== Rattus norvegicus Qpctl (Glutaminyl-peptide cyclotransferase-like protein) ==

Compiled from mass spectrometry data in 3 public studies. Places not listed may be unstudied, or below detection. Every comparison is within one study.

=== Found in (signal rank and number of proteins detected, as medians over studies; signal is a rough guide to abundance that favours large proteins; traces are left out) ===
* submandibular gland — rank 1800 of 4700 (1 study)
* INS-1E cells — rank 6800 of 10000 (1 study)

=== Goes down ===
* membrane-enriched fraction of rat L6 myoblast cell line differentiated into myotubes | 3 days of differentiation vs undifferentiated myoblasts | 1.6x (n=3)
* membrane-enriched fraction of rat L6 myoblast cell line differentiated into myotubes | 7-day myotubes vs undifferentiated myoblasts | 1.9x (n=3)

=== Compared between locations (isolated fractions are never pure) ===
* Rattus norvegicus INS-1E cells | membrane fraction vs total lysate | 1.9x higher (n=3)